**txnb Thioredoxin, Danio rerio [Q6DGI6]**

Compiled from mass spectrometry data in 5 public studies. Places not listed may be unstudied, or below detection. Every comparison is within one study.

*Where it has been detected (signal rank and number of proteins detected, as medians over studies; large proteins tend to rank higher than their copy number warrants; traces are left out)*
• liver  rank 230 of 3000 (2 studies, 190 to 270)
• PAC2 cells  rank 620 of 6400 (1 study)
• gut  rank 230 of 480 (1 study)
• testis  rank 370 of 1100 (1 study)

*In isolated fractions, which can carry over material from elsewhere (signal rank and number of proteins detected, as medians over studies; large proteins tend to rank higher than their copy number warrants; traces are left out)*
• lens, cortex  rank 68 of 1600 (1 study)
• lens, nucleus  rank 75 of 1500 (1 study)